Rattus norvegicus Fam114a1 – Family with sequence similarity 114, member A1

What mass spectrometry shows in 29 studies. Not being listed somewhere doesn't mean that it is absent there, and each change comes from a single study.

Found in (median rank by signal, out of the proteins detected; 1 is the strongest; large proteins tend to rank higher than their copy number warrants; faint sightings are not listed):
  cardiac fibroblasts: rank 160 of 2800 (1 study)
  astrocytes: rank 500 of 3700 (1 study)
  RCS cells: rank 840 of 3400 (1 study)
  neurointermediate lobe of pituitary: rank 1300 of 7400 (2 studies, 950 to 1700)
  primitive heart tube: rank 1400 of 7100 (1 study)
  submandibular gland: rank 1200 of 4700 (1 study)
  prostate: rank 1100 of 3900 (1 study)
  PC12 cells: rank 1100 of 3900 (1 study)
  cardiomyocytes: rank 1200 of 4200 (2 studies, 390 to 2100)
  bone marrow mesenchymal stromal cells: rank 1700 of 7300 (1 study)
  cardiomyocyte-neuron co-culture: rank 1100 of 2500 (1 study)
  lung: rank 2000 of 7600 (2 studies, 1800 to 2100)
  ovary: rank 1200 of 2400 (1 study)
  left atrium: rank 1800 of 5600 (1 study)
  right atrium: rank 1900 of 5700 (1 study)
  heart primordium: rank 2300 of 7200 (1 study)
  liver: rank 2000 of 3500 (5 studies, 820 to 2600)
  atrial cardiomyocytes: rank 2400 of 4400 (1 study)
  INS-1E cells: rank 3800 of 10000 (1 study)
  oligodendrocyte precursor cells: rank 2200 of 3400 (1 study)
  right ventricle: rank 2800 of 5300 (1 study)
  skeletal muscle: rank 2300 of 3400 (1 study)
  left ventricle: rank 3000 of 5400 (1 study)
  NR8383 cells: rank 3500 of 6000 (1 study)

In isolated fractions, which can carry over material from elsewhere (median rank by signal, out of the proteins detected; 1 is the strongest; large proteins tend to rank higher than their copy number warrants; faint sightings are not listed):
  L6 myoblasts, membranes: rank 810 of 6200 (1 study)
  INS-1E cells, cytoplasm: rank 1900 of 6800 (1 study)

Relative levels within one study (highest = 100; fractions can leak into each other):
  left atrium 100, right atrium 99, right ventricle 44, left ventricle 37
  lung 100, skeletal muscle 83, kidney 32, testis 29
  fractions of INS-1E cells: cytoplasm 100, whole 40, nucleus 8, membranes 6

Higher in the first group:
  Tbx18 transduction vs GFP transduction [neonatal rat ventricular myocytes in culture]: 1.8-fold (n=5)

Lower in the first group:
  3 days of differentiation vs undifferentiated myoblasts [membrane-enriched fraction of rat L6 myoblast cell line differentiated into myotubes]: 1.7-fold (n=3)
  7-day myotubes vs undifferentiated myoblasts [membrane-enriched fraction of rat L6 myoblast cell line differentiated into myotubes]: 2.4-fold (n=3)
  3D spheroid culture vs 2D monolayer culture [primary cells from DMBA-induced mammary tumours of female Wistar rats, expanded in culture]: 1.8-fold (n=5)

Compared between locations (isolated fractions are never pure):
  cardiac fibroblasts vs cardiomyocytes [Rattus norvegicus]: 2.2-fold higher (n=3)
  defect callus with scaffold vs contralateral bone, non-diabetic rats, 21 days [femoral bone tissue of rats]: 1.8-fold higher (n=4)
  defect callus with scaffold vs contralateral bone, diabetic rats, 21 days [femoral bone tissue of rats]: 1.4-fold higher (n=4)
  cytoplasm vs total lysate [Rattus norvegicus INS-1E cells]: 2-fold higher (n=3)
  membrane fraction vs total lysate [Rattus norvegicus INS-1E cells]: 7.7-fold lower (n=3)
  nucleus vs total lysate [Rattus norvegicus INS-1E cells]: 4.8-fold lower (n=3)
  left atrium vs left ventricle [heart tissue of rats]: 2.7-fold higher (n=3)
  lung vs kidney [Rattus norvegicus]: 2.9-fold higher (n=4)
  right atrium vs right ventricle [heart tissue of rats]: 2.3-fold higher (n=3)
  leg muscle vs kidney [Rattus norvegicus]: 2.8-fold higher (n=4)